Translation initiation factor IF-1 (infA), Klebsiella pneumoniae

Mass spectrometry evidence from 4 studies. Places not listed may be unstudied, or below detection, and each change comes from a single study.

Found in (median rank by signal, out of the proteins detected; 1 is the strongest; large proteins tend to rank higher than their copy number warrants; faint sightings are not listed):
• cultured cells [rank 450 of 1900 (4 studies, 210 to 940)]

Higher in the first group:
• PaDBS1R1-resistant Klebsiella pneumoniae grown in LB medium vs PaDBS1R1-sensitive Klebsiella pneumoniae grown in LB medium; resistant vs sensitive strain, both grown with 5.8 µmol/L PaDBS1R1: 1.6× (n=3)

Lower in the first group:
• PaDBS1R1-sensitive Klebsiella pneumoniae grown in LB medium; PaDBS1R1 (5.8 µmol/L) vs untreated, in sensitive strain: 1.6× (n=3)